**PIP 36:4**

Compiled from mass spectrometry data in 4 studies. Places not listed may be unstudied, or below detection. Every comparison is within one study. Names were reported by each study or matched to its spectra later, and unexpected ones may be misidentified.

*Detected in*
- A549-ACE2 cells (Homo sapiens) [1 study]
- brain (Mus musculus) [1 study]
- colon (Mus musculus) [1 study]
- heart (Mus musculus) [1 study]
- kidney (Mus musculus) [1 study]
- liver (Mus musculus) [1 study]
- lung (Mus musculus) [1 study]
- pancreas (Mus musculus) [1 study]
- skeletal muscle (Mus musculus) [1 study]
- small intestine (Mus musculus) [1 study]
- spleen (Mus musculus) [1 study]
- stomach (Mus musculus) [1 study]
- testis (Mus musculus) [1 study]
- white adipose tissue (Mus musculus) [1 study]
- embryonic fibroblasts (Mus musculus) [1 study]
- cerebral cortex (Mus musculus) [1 study]
- cultured cells (Trypanosoma brucei brucei) [1 study]

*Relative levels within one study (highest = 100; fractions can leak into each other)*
- Mus musculus: brain 100, testis 49, lung 42, liver 33, down to pancreas 5

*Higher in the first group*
- E13.5 vs E12.5, Mboat7 heterozygous, in embryonic brain cortex of C57BL/6N mice: 2.1x (n=3)

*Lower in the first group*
- MMV688796 (0.5 µM, 5 h) vs DMSO, in cultured bloodstream-form Trypanosoma brucei brucei strain 427 cells: 1.8x (n=3)
- MMV689028 (0.5 µM, 5 h) vs DMSO, in cultured bloodstream-form Trypanosoma brucei brucei strain 427 cells: 2x (n=4)
- MMV689029 (0.5 µM, 5 h) vs DMSO, in cultured bloodstream-form Trypanosoma brucei brucei strain 427 cells: 2.4x (n=4)

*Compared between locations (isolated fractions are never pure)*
- liver vs brain, in Mus musculus: 3.1x lower (n=3)
- white adipose tissue vs liver, in Mus musculus: 3x lower (n=3)